# Schizosaccharomyces pombe cwg2 Geranylgeranyl transferase type-1 subunit beta [P32434]

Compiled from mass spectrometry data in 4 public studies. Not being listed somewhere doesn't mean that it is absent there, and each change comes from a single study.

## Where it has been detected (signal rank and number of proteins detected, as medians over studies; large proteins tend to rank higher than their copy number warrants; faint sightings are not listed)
- cultured cells; #1600 of 3000 (2 studies, 1500 to 1800)

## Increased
- phosphate-free medium for 24 h vs before starvation [Schizosaccharomyces pombe whole-cell lysates]: 2.2×
- phosphate starvation for 12 h vs phosphate-replete medium [culture medium of Schizosaccharomyces pombe cells grown in defined synthetic medium for 12 h]: 1.9× (n=3)